## Plasma metabolites in male trauma patients who later develop venous thromboembolism versus those who do not

Plasma was collected within 24 hours of admission from men with severe blunt trauma and haemorrhagic shock who needed transfusion. Patients who later developed venous thromboembolism (deep vein thrombosis or pulmonary embolism) were compared with patients who did not. Metabolites were measured by reversed-phase LC-MS in positive ion mode.

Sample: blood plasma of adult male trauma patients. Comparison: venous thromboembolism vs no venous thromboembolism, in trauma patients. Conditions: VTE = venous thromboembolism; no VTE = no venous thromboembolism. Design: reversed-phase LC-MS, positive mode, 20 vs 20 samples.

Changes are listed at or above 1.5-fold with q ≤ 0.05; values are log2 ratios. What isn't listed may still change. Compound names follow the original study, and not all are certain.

Of 166 compounds tested, 2 were higher and none lower in “VTE” than in “no VTE”.

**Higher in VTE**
5-Hydroxy-N-formylkynurenine: +1.0, 18/20 agree, q=0.002; N-Formylkynurenine: +0.7, 16/20 agree, q=0.01.

Both raised compounds are kynurenine-pathway products formed by oxidative cleavage of the indole ring. N-formylkynurenine is the first product of the kynurenine pathway, made from tryptophan by IDO or TDO, and 5-hydroxy-N-formylkynurenine is the corresponding product of 5-hydroxytryptophan. The comparison is observational, so differences in injury severity, inflammation or treatment between the patient groups may contribute.